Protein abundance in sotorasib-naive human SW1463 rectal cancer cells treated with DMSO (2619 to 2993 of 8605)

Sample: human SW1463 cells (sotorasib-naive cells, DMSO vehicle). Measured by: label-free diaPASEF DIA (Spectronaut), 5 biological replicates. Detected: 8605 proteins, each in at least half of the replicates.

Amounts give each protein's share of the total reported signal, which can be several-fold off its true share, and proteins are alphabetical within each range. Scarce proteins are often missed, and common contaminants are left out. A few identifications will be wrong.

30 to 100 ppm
• A0A1W2PRB8 Cofactor required for Sp1 transcriptional activation subunit 6
• A1CF APOBEC1 complementation factor [Q9NQ94]
• AAR2 Protein AAR2 homolog [Q9Y312]
• AARSD1 Alanyl-tRNA editing protein Aarsd1 [Q9BTE6]
• ABCC1 Multidrug resistance-associated protein 1 [P33527]
• ABHD15 Protein ABHD15 [Q6UXT9]
• ABRAXAS2 BRISC complex subunit Abraxas 2 [Q15018]
• ACAD10 Acyl-CoA dehydrogenase family member 10 [Q6JQN1]
• ADI1 Acireductone dioxygenase [Q9BV57]
• AGK Acylglycerol kinase, mitochondrial [Q53H12]
• AGPAT5 1-acyl-sn-glycerol-3-phosphate acyltransferase epsilon [Q9NUQ2]
• AGRN Agrin [O00468]
• AHNAK Neuroblast differentiation-associated protein AHNAK [Q09666]
• AIFM2 Ferroptosis suppressor protein 1 [Q9BRQ8]
• ALKBH8 tRNA (carboxymethyluridine(34)-5-O)-methyltransferase ALKBH8 [Q96BT7]
• ANKH Mineralization regulator ANKH [Q9HCJ1]
• ANO10 Anoctamin-10 [Q9NW15]
• ARID1A AT-rich interactive domain-containing protein 1A [O14497]
• ARL6IP1 ADP-ribosylation factor-like protein 6-interacting protein 1 [Q15041]
• ARL8A ADP-ribosylation factor-like protein 8A [Q96BM9]
• ARL8B ADP-ribosylation factor-like protein 8B [Q9NVJ2]
• ARPC1A Actin-related protein 2/3 complex subunit 1A [Q92747]
• ATP5PF ATP synthase peripheral stalk subunit F6, mitochondrial [P18859]
• ATP6AP2 Renin receptor [O75787]
• ATP8B1 Phospholipid-transporting ATPase IC [O43520]
• BAIAP2 BAR/IMD domain-containing adapter protein 2 [Q9UQB8]
• BCL2L1 Bcl-2-like protein 1 [Q07817]
• BET1L BET1-like protein [Q9NYM9]
• BMS1 Ribosome biogenesis protein BMS1 homolog [Q14692]
• BPNT2 Golgi-resident adenosine 3',5'-bisphosphate 3'-phosphatase [Q9NX62]
• C11orf54 Ester hydrolase C11orf54 [Q9H0W9]
• CAB39L Calcium-binding protein 39-like [Q9H9S4]
• CAMK2D Calcium/calmodulin-dependent protein kinase type II subunit delta [Q13557]
• CAPN2 Calpain-2 catalytic subunit [P17655]
• CAPN7 Calpain-7 [Q9Y6W3]
• CASP8 Caspase-8 [Q14790]
• CD81 CD81 antigen [P60033]
• CD99 CD99 antigen [P14209]
• CDK2 Cyclin-dependent kinase 2 [P24941]
• CDK5RAP1 Mitochondrial tRNA methylthiotransferase CDK5RAP1 [Q96SZ6]
• CHAMP1 Chromosome alignment-maintaining phosphoprotein 1 [Q96JM3]
• CHLSN Protein cholesin [Q9BRJ6]
• CHMP4C Charged multivesicular body protein 4c [Q96CF2]
• CIP2A Protein CIP2A [Q8TCG1]
• CLPTM1L Lipid scramblase CLPTM1L [Q96KA5]
• COA4 Cytochrome c oxidase assembly factor 4 homolog, mitochondrial [Q9NYJ1]
• COG5 Conserved oligomeric Golgi complex subunit 5 [Q9UP83]
• COLGALT1 Procollagen galactosyltransferase 1 [Q8NBJ5]
• COPS8 COP9 signalosome complex subunit 8 [Q99627]
• COX17 Cytochrome c oxidase copper chaperone [Q14061]
• COX20 Cytochrome c oxidase assembly protein COX20, mitochondrial [Q5RI15]
• CRK Adapter molecule crk [P46108]
• CSNK1A1 Casein kinase 1 alpha 1 [A0A5F9W493]
• CTH Cystathionine gamma-lyase [P32929]
• CUL2 Cullin-2 [Q13617]
• CWC15 Spliceosome-associated protein CWC15 homolog [Q9P013]
• CXorf38 Uncharacterized protein CXorf38 [Q8TB03]
• D2HGDH D-2-hydroxyglutarate dehydrogenase, mitochondrial [Q8N465]
• DCAF1 DDB1- and CUL4-associated factor 1 [Q9Y4B6]
• DCTN4 Dynactin subunit 4 [Q9UJW0]
• DDX39A ATP-dependent RNA helicase DDX39A [O00148]
• DDX41 Probable ATP-dependent RNA helicase DDX41 [Q9UJV9]
• DECR2 Peroxisomal 2,4-dienoyl-CoA reductase [(3E)-enoyl-CoA-producing] [Q9NUI1]
• DEPTOR DEP domain-containing mTOR-interacting protein [Q8TB45]
• DES Desmin [P17661]
• DFFA DNA fragmentation factor subunit alpha [O00273]
• DHRS1 Dehydrogenase/reductase SDR family member 1 [Q96LJ7]
• DHX35 Probable ATP-dependent RNA helicase DHX35 [Q9H5Z1]
• DHX36 ATP-dependent DNA/RNA helicase DHX36 [Q9H2U1]
• DIDO1 Death-inducer obliterator 1 [Q9BTC0]
• DIP2B Disco-interacting protein 2 homolog B [Q9P265]
• DIS3L2 DIS3-like exonuclease 2 [Q8IYB7]
• DNAAF10 Dynein axonemal assembly factor 10 [Q96MX6]
• DNAJC13 DnaJ homolog subfamily C member 13 [O75165]
• DOCK7 Dedicator of cytokinesis protein 7 [Q96N67]
• DPF2 Zinc finger protein ubi-d4 [Q92785]
• DUS3L tRNA-dihydrouridine(47) synthase [NAD(P)(+)]-like [Q96G46]
• DUSP3 Dual specificity protein phosphatase 3 [P51452]
• EED Embryonic ectoderm development [A0A5F9ZI63]
• EIF2D Eukaryotic translation initiation factor 2D [P41214]
• EMC3 ER membrane protein complex subunit 3 [Q9P0I2]
• EMC7 Endoplasmic reticulum membrane protein complex subunit 7 [Q9NPA0]
• ENAH Protein enabled homolog [Q8N8S7]
• ENO2 Gamma-enolase [P09104]
• EPPK1 Epiplakin 1 [A0A075B730]
• ERCC5 DNA excision repair protein ERCC-5 [P28715]
• ERI3 ERI1 exoribonuclease 3 [O43414]
• ESF1 ESF1 homolog [Q9H501]
• EXOC1 Exocyst complex component 1 [Q9NV70]
• EXOSC7 Exosome complex component RRP42 [Q15024]
• EXOSC8 Exosome complex component RRP43 [Q96B26]
• EXOSC9 Exosome complex component RRP45 [Q06265]
• FAHD1 Oxaloacetate tautomerase FAHD1, mitochondrial [Q6P587]
• FASTKD2 FAST kinase domain-containing protein 2, mitochondrial [Q9NYY8]
• FMC1 Protein FMC1 homolog [Q96HJ9]
• FOXRED1 FAD-dependent oxidoreductase domain-containing protein 1 [Q96CU9]
• FUT4 Alpha-(1,3)-fucosyltransferase 4 [P22083]
• FUT8 Alpha-(1,6)-fucosyltransferase [Q9BYC5]
• G3BP2 Ras GTPase-activating protein-binding protein 2 [Q9UN86]
• GAPVD1 GTPase-activating protein and VPS9 domain-containing protein 1 [Q14C86]
• GATAD2A Transcriptional repressor p66-alpha [Q86YP4]
• GBA2 Non-lysosomal glucosylceramidase [Q9HCG7]
• GEMIN4 Gem-associated protein 4 [P57678]
• GET4 Golgi to ER traffic protein 4 homolog [Q7L5D6]
• GFM2 Ribosome-releasing factor 2, mitochondrial [Q969S9]
• GIPC1 PDZ domain-containing protein GIPC1 [O14908]
• GIPC2 PDZ domain-containing protein GIPC2 [Q8TF65]
• GK Glycerol kinase [P32189]
• GMFB Glia maturation factor beta [P60983]
• GNAI2 Guanine nucleotide-binding protein G(i) subunit alpha-2 [P04899]
• GNG5 Guanine nucleotide-binding protein G(I)/G(S)/G(O) subunit gamma-5 [P63218]
• GOLGA2 Golgin A2 [A0A8J9BZL8]
• GOLGA7 Golgin subfamily A member 7 [Q7Z5G4]
• GOLGB1 Golgin subfamily B member 1 [Q14789]
• GOLPH3 Golgi phosphoprotein 3 [Q9H4A6]
• GORASP2 Golgi reassembly-stacking protein 2 [Q9H8Y8]
• GPALPP1 GPALPP motifs-containing protein 1 [Q8IXQ4]
• GRPEL2 GrpE protein homolog 2, mitochondrial [Q8TAA5]
• GSR Glutathione reductase, mitochondrial [P00390]
• GSTZ1 maleylacetoacetate isomerase [A0A0C4DFM0]
• GTPBP1 GTP-binding protein 1 [O00178]
• GTPBP10 GTP-binding protein 10 [A4D1E9]
• GTPBP6 Putative GTP-binding protein 6 [O43824]
• GUCY2C Guanylyl cyclase C [P25092]
• HACL1 2-hydroxyacyl-CoA lyase 1 [Q9UJ83]
• HBS1L HBS1-like protein [Q9Y450]
• HDAC1 Histone deacetylase 1 [Q13547]
• HEBP1 Heme-binding protein 1 [Q9NRV9]
• HNMT Histamine N-methyltransferase [P50135]
• HNRNPA1L2 Heterogeneous nuclear ribonucleoprotein A1-like 2 [Q32P51]
• HNRNPH2 Heterogeneous nuclear ribonucleoprotein H2 [P55795]
• HNRNPLL Heterogeneous nuclear ribonucleoprotein L-like [Q8WVV9]
• HSD17B7 3-keto-steroid reductase/17-beta-hydroxysteroid dehydrogenase 7 [P56937]
• HTATSF1 17S U2 SnRNP complex component HTATSF1 [O43719]
• HTRA2 Serine protease HTRA2, mitochondrial [O43464]
• IBA57 Iron-sulfur cluster assembly factor IBA57, mitochondrial [Q5T440]
• ILK Scaffold protein ILK [Q13418]
• IMP4 U3 small nucleolar ribonucleoprotein protein IMP4 [Q96G21]
• INTS1 Integrator complex subunit 1 [Q8N201]
• INTS13 Integrator complex subunit 13 [Q9NVM9]
• INTS6 Integrator complex subunit 6 [Q9UL03]
• IRAK4 Interleukin-1 receptor-associated kinase 4 [Q9NWZ3]
• IRGQ Immunity-related GTPase family Q protein [Q8WZA9]
• ITGAV Integrin alpha-V [P06756]
• ITPR3 Inositol 1,4,5-trisphosphate-gated calcium channel ITPR3 [Q14573]
• KCNQ1 Potassium voltage-gated channel subfamily KQT member 1 [P51787]
• KDM3B Lysine-specific demethylase 3B [Q7LBC6]
• KIAA2013 Uncharacterized protein KIAA2013 [Q8IYS2]
• KNTC1 Kinetochore-associated protein 1 [P50748]
• LAMTOR2 Ragulator complex protein LAMTOR2 [Q9Y2Q5]
• LAPTM4A Lysosomal-associated transmembrane protein 4A [Q15012]
• LARP4 La-related protein 4 [Q71RC2]
• LFNG Beta-1,3-N-acetylglucosaminyltransferase lunatic fringe [Q8NES3]
• LIMS1 LIM and senescent cell antigen-like-containing domain protein 1 [P48059]
• LRRC75A Leucine-rich repeat-containing protein 75A [Q8NAA5]
• LRRFIP1 Leucine-rich repeat flightless-interacting protein 1 [Q32MZ4]
• LSM12 Protein LSM12 [Q3MHD2]
• LZIC Protein LZIC [Q8WZA0]
• MACROD1 ADP-ribose glycohydrolase MACROD1 [Q9BQ69]
• MAP1S Microtubule-associated protein 1S [Q66K74]
• MAP3K20 Mitogen-activated protein kinase kinase kinase 20 [Q9NYL2]
• MAVS Mitochondrial antiviral-signaling protein [Q7Z434]
• MCF2L Guanine nucleotide exchange factor DBS [O15068]
• MECR Enoyl-[acyl-carrier-protein] reductase, mitochondrial [Q9BV79]
• MESD LRP chaperone MESD [Q14696]
• METTL13 eEF1A lysine and N-terminal methyltransferase [Q8N6R0]
• MGAM2 Probable maltase-glucoamylase 2 [Q2M2H8]
• MGAT5 Alpha-1,6-mannosylglycoprotein 6-beta-N-acetylglucosaminyltransferase A [Q09328]
• MIX23 Protein MIX23 [Q4VC31]
• MLYCD Malonyl-CoA decarboxylase, mitochondrial [O95822]
• MMUT Methylmalonyl-CoA mutase, mitochondrial [P22033]
• MOCS2 Molybdopterin synthase catalytic subunit [O96007]
• MPDU1 Mannose-P-dolichol utilization defect 1 protein [O75352]
• MPHOSPH10 U3 small nucleolar ribonucleoprotein protein MPP10 [O00566]
• MPI Mannose-6-phosphate isomerase [P34949]
• MRI1 Methylthioribose-1-phosphate isomerase [Q9BV20]
• MRM1 rRNA methyltransferase 1, mitochondrial [Q6IN84]
• MRPL10 Large ribosomal subunit protein uL10m [Q7Z7H8]
• MRPL27 Large ribosomal subunit protein bL27m [Q9P0M9]
• MRPL28 Large ribosomal subunit protein bL28m [Q13084]
• MRPL46 Large ribosomal subunit protein mL46 [Q9H2W6]
• MRPL53 Large ribosomal subunit protein mL53 [Q96EL3]
• MRPL54 Large ribosomal subunit protein mL54 [Q6P161]
• MRPS18A Large ribosomal subunit protein mL66 [Q9NVS2]
• MRPS30 Large ribosomal subunit protein mL65 [Q9NP92]
• MRPS6 Small ribosomal subunit protein bS6m [P82932]
• MTHFR Methylenetetrahydrofolate reductase (NADPH) [P42898]
• MTOR Serine/threonine-protein kinase mTOR [P42345]
• MYCBP c-Myc-binding protein [Q99417]
• MYO18B Unconventional myosin-XVIIIb [Q8IUG5]
• NAA10 N-alpha-acetyltransferase 10 [P41227]
• NAGK N-acetyl-D-glucosamine kinase [Q9UJ70]
• NBAS NBAS subunit of NRZ tethering complex [A2RRP1]
• NCAPG Condensin complex subunit 3 [Q9BPX3]
• NCBP2 Nuclear cap-binding protein subunit 2 [P52298]
• NCK1 SH2/SH3 adapter protein NCK1 [P16333]
• NDUFAF4 NADH dehydrogenase [ubiquinone] 1 alpha subcomplex assembly factor 4 [Q9P032]
• NDUFB11 NADH dehydrogenase [ubiquinone] 1 beta subcomplex subunit 11, mitochondrial [Q9NX14]
• NDUFB5 NADH dehydrogenase [ubiquinone] 1 beta subcomplex subunit 5, mitochondrial [O43674]
• NDUFB8 NADH dehydrogenase [ubiquinone] 1 beta subcomplex subunit 8, mitochondrial [O95169]
• NFKB1 Nuclear factor NF-kappa-B p105 subunit [P19838]
• NFYC Nuclear transcription factor Y subunit gamma [Q13952]
• NHP2 H/ACA ribonucleoprotein complex subunit 2 [Q9NX24]
• NOB1 RNA-binding protein NOB1 [Q9ULX3]
• NOC2L Nucleolar complex protein 2 homolog [Q9Y3T9]
• NOC4L Nucleolar complex protein 4 homolog [Q9BVI4]
• NOL10 Nucleolar protein 10 [Q9BSC4]
• NOL7 U3 small nucleolar RNA-associated protein NOL7 [Q9UMY1]
• NOL9 Polynucleotide 5'-hydroxyl-kinase NOL9 [Q5SY16]
• NOP9 Nucleolar protein 9 [Q86U38]
• NOX1 NADPH oxidase 1 [Q9Y5S8]
• NT5C2 Cytosolic purine 5'-nucleotidase [P49902]
• NTMT1 N-terminal Xaa-Pro-Lys N-methyltransferase 1 [Q9BV86]
• NUCB1 Nucleobindin-1 [Q02818]
• NUDT1 Oxidized purine nucleoside triphosphate hydrolase [P36639]
• NUDT16L1 Tudor-interacting repair regulator protein [Q9BRJ7]
• NUP188 Nucleoporin NUP188 [Q5SRE5]
• OCIAD2 OCIA domain-containing protein 2 [Q56VL3]
• OLFM4 Olfactomedin-4 [Q6UX06]
• ORC2 Origin recognition complex subunit 2 [Q13416]
• OSGEP tRNA N6-adenosine threonylcarbamoyltransferase [Q9NPF4]
• OTUD6B Deubiquitinase OTUD6B [Q8N6M0]
• OTULINL Inactive ubiquitin thioesterase OTULINL [Q9NUU6]
• OXNAD1 Oxidoreductase NAD-binding domain-containing protein 1 [Q96HP4]
• P4HA1 Prolyl 4-hydroxylase subunit alpha-1 [P13674]
• PAFAH1B1 Platelet-activating factor acetylhydrolase IB subunit beta [P43034]
• PAK1IP1 p21-activated protein kinase-interacting protein 1 [Q9NWT1]
• PARD6B Partitioning defective 6 homolog beta [Q9BYG5]
• PARVA Alpha-parvin [Q9NVD7]
• PATJ InaD-like protein [Q8NI35]
• PAXX Protein PAXX [Q9BUH6]
• PBRM1 Protein polybromo-1 [Q86U86]
• PDK1 [Pyruvate dehydrogenase (acetyl-transferring)] kinase isozyme 1, mitochondrial [Q15118]
• PDK3 [Pyruvate dehydrogenase (acetyl-transferring)] kinase isozyme 3, mitochondrial [Q15120]
• PDLIM5 PDZ and LIM domain protein 5 [Q96HC4]
• PDPR Pyruvate dehydrogenase phosphatase regulatory subunit, mitochondrial [Q8NCN5]
• PFDN6 Prefoldin subunit 6 [O15212]
• PGGT1B Geranylgeranyl transferase type-1 subunit beta [P53609]
• PIK3R1 Phosphatidylinositol 3-kinase regulatory subunit alpha [P27986]
• PIR Pirin [O00625]
• PLBD2 Putative phospholipase B-like 2 [Q8NHP8]
• PLP1 Myelin proteolipid protein [P60201]
• PNO1 RNA-binding protein PNO1 [Q9NRX1]
• POC1B-GALNT4 Polypeptide N-acetylgalactosaminyltransferase [F8VUJ3]
• POLE3 DNA polymerase epsilon subunit 3 [Q9NRF9]
• POLR1B DNA-directed RNA polymerase I subunit RPA2 [Q9H9Y6]
• POLR2K DNA-directed RNA polymerases I, II, and III subunit RPABC4 [P53803]
• PPAN-P2RY11 HCG2039996 [A0A0B4J1V8]
• PPIP5K2 Inositol hexakisphosphate and diphosphoinositol-pentakisphosphate kinase 2 [O43314]
• PPM1B Protein phosphatase 1B [O75688]
• PPP1R14B Protein phosphatase 1 regulatory subunit 14B [Q96C90]
• PPP1R2 Protein phosphatase inhibitor 2 [P41236]
• PPP4R3A Serine/threonine-protein phosphatase 4 regulatory subunit 3A [Q6IN85]
• PPP5C Serine/threonine-protein phosphatase 5 [P53041]
• PPT1 Palmitoyl-protein thioesterase 1 [P50897]
• PRKAR1A cAMP-dependent protein kinase type I-alpha regulatory subunit [P10644]
• PRKRA Interferon-inducible double-stranded RNA-dependent protein kinase activator A [O75569]
• PRPF3 U4/U6 small nuclear ribonucleoprotein Prp3 [O43395]
• PRPF4 U4/U6 small nuclear ribonucleoprotein Prp4 [O43172]
• PSMB10 Proteasome subunit beta type-10 [P40306]
• PSMD10 26S proteasome non-ATPase regulatory subunit 10 [O75832]
• PSME4 Proteasome activator complex subunit 4 [Q14997]
• PSMG2 Proteasome assembly chaperone 2 [Q969U7]
• PURA Transcriptional activator protein Pur-alpha [Q00577]
• PUS7L Pseudouridylate synthase PUS7L [Q9H0K6]
• RAB4A Ras-related protein Rab-4A [P20338]
• RABIF Guanine nucleotide exchange factor MSS4 [P47224]
• RABL3 Rab-like protein 3 [Q5HYI8]
• RALA Ras-related protein Ral-A [P11233]
• RAP1GDS1 Rap1 GTPase-GDP dissociation stimulator 1 [P52306]
• RBM34 RNA-binding protein 34 [P42696]
• RBM6 RNA-binding protein 6 [P78332]
• RDH14 Retinol dehydrogenase 14 [Q9HBH5]
• REEP5 Receptor expression-enhancing protein 5 [Q00765]
• RFC3 Replication factor C subunit 3 [P40938]
• RHOT1 Mitochondrial Rho GTPase 1 [Q8IXI2]
• RIF1 Telomere-associated protein RIF1 [Q5UIP0]
• RNASEH2B Ribonuclease H2 subunit B [Q5TBB1]
• RNF114 E3 ubiquitin-protein ligase RNF114 [Q9Y508]
• RNF141 RING finger protein 141 [Q8WVD5]
• RNF20 E3 ubiquitin-protein ligase BRE1A [Q5VTR2]
• RNF31 E3 ubiquitin-protein ligase RNF31 [Q96EP0]
• RO60 RNA-binding protein RO60 [P10155]
• ROCK1 Rho-associated protein kinase 1 [Q13464]
• RP2 Protein XRP2 [O75695]
• RPA2 Replication protein A 32 kDa subunit [P15927]
• RPA3 Replication protein A 14 kDa subunit [P35244]
• RPE Ribulose-phosphate 3-epimerase [Q96AT9]
• SAP30BP SAP30-binding protein [Q9UHR5]
• SBNO1 Protein strawberry notch homolog 1 [A3KN83]
• SCARB1 Scavenger receptor class B member 1 [Q8WTV0]
• SCLY Selenocysteine lyase [Q96I15]
• SCYL2 SCY1-like protein 2 [Q6P3W7]
• SEH1L Nucleoporin SEH1 [Q96EE3]
• SEPTIN8 Septin-8 [Q92599]
• SH3GLB2 Endophilin-B2 [Q9NR46]
• SIN3A Paired amphipathic helix protein Sin3a [Q96ST3]
• SLC25A19 Mitochondrial thiamine pyrophosphate carrier [Q9HC21]
• SLC30A7 Zinc transporter 7 [Q8NEW0]
• SLC30A9 Proton-coupled zinc antiporter SLC30A9, mitochondrial [Q6PML9]
• SLC35B1 Solute carrier family 35 member B1 [P78383]
• SLC37A4 Glucose-6-phosphate exchanger SLC37A4 [O43826]
• SLC39A4 Zinc transporter ZIP4 [Q6P5W5]
• SLC39A7 Zinc transporter SLC39A7 [Q92504]
• SMAP Small acidic protein [O00193]
• SMARCB1 SWI/SNF-related matrix-associated actin-dependent regulator of chromatin subfamily B member 1 [Q12824]
• SMARCC1 SWI/SNF complex subunit SMARCC1 [Q92922]
• SMDT1 Essential MCU regulator, mitochondrial [Q9H4I9]
• SMPD4 Sphingomyelin phosphodiesterase 4 [Q9NXE4]
• SMYD5 Protein-lysine N-trimethyltransferase SMYD5 [Q6GMV2]
• SNX4 Sorting nexin-4 [O95219]
• SREK1 Splicing regulatory glutamine/lysine-rich protein 1 [Q8WXA9]
• STAG2 Cohesin subunit SA-2 [Q8N3U4]
• STAM2 Signal transducing adapter molecule 2 [O75886]
• STAMBP STAM-binding protein [O95630]
• STAT5A Signal transducer and activator of transcription 5A [P42229]
• STAT6 Signal transducer and activator of transcription 6 [P42226]
• STK26 Serine/threonine-protein kinase 26 [Q9P289]
• STK38L Serine/threonine-protein kinase 38-like [Q9Y2H1]
• STX4 Syntaxin-4 [Q12846]
• STXBP1 Syntaxin-binding protein 1 [P61764]
• STXBP6 Syntaxin-binding protein 6 [Q8NFX7]
• SUGP2 SURP and G-patch domain-containing protein 2 [Q8IX01]
• SVIP Small VCP/p97-interacting protein [Q8NHG7]
• SYK Tyrosine-protein kinase SYK [P43405]
• TACO1 Translational activator of cytochrome c oxidase 1 [Q9BSH4]
• TAOK3 Serine/threonine-protein kinase TAO3 [Q9H2K8]
• TBC1D5 TBC1 domain family member 5 [Q92609]
• TBC1D9B TBC1 domain family member 9B [Q66K14]
• TBCE Tubulin-specific chaperone E [Q15813]
• TFCP2 Alpha-globin transcription factor CP2 [Q12800]
• THG1L Probable tRNA(His) guanylyltransferase [Q9NWX6]
• TIMM13 Mitochondrial import inner membrane translocase subunit Tim13 [Q9Y5L4]
• TIPRL TIP41-like protein [O75663]
• TMEM128 Transmembrane protein 128 [Q5BJH2]
• TMEM14C Transmembrane protein 14C [Q9P0S9]
• TMEM205 Transmembrane protein 205 [Q6UW68]
• TMEM238 Transmembrane protein 238 [C9JI98]
• TMEM41A Transmembrane protein 41A [Q96HV5]
• TMEM63A Mechanosensitive cation channel TMEM63A [O94886]
• TOLLIP Toll-interacting protein [Q9H0E2]
• TPM2 Tropomyosin beta chain [P07951]
• TPRG1L Tumor protein p63-regulated gene 1-like protein [Q5T0D9]
• TRAPPC4 Trafficking protein particle complex subunit 4 [Q9Y296]
• TRIM21 E3 ubiquitin-protein ligase TRIM21 [P19474]
• TRIM72 Tripartite motif-containing protein 72 [Q6ZMU5]
• TRUB1 Pseudouridylate synthase TRUB1 [Q8WWH5]
• TTC38 Tetratricopeptide repeat protein 38 [Q5R3I4]
• UBE2E1 Ubiquitin-conjugating enzyme E2 E1 [P51965]
• UBE3A Ubiquitin-protein ligase E3A [Q05086]
• UBR7 Putative E3 ubiquitin-protein ligase UBR7 [Q8N806]
• UBXN7 UBX domain-containing protein 7 [O94888]
• UFC1 Ubiquitin-fold modifier-conjugating enzyme 1 [Q9Y3C8]
• UGT8 2-hydroxyacylsphingosine 1-beta-galactosyltransferase [Q16880]
• UNG Uracil-DNA glycosylase [P13051]
• URB1 Nucleolar pre-ribosomal-associated protein 1 [O60287]
• UTP25 U3 small nucleolar RNA-associated protein 25 homolog [Q68CQ4]
• VCPIP1 Deubiquitinating protein VCPIP1 [Q96JH7]
• VPS13A Intermembrane lipid transfer protein VPS13A [Q96RL7]
• VPS33B Vacuolar protein sorting-associated protein 33B [Q9H267]
• VPS45 Vacuolar protein sorting-associated protein 45 [Q9NRW7]
• VPS4A Vacuolar protein sorting-associated protein 4A [Q9UN37]
• VPS51 Vacuolar protein sorting-associated protein 51 homolog [Q9UID3]
• WAPL Wings apart-like protein homolog [Q7Z5K2]
• WDHD1 WD repeat and HMG-box DNA-binding protein 1 [O75717]
• WDR46 WD repeat-containing protein 46 [O15213]
• WDR74 WD repeat-containing protein 74 [Q6RFH5]
• YIPF3 Protein YIPF3 [Q9GZM5]
• ZC3H11A Zinc finger CCCH domain-containing protein 11A [O75152]
• ZC3H13 Zinc finger CCCH domain-containing protein 13 [Q5T200]
• ZCCHC8 Zinc finger CCHC domain-containing protein 8 [Q6NZY4]
• ZFYVE19 Abscission/NoCut checkpoint regulator [Q96K21]
• ZNF207 BUB3-interacting and GLEBS motif-containing protein ZNF207 [O43670]
• ZNF638 Zinc finger protein 638 [Q14966]
• ZNF865 Zinc finger protein 865 [P0CJ78]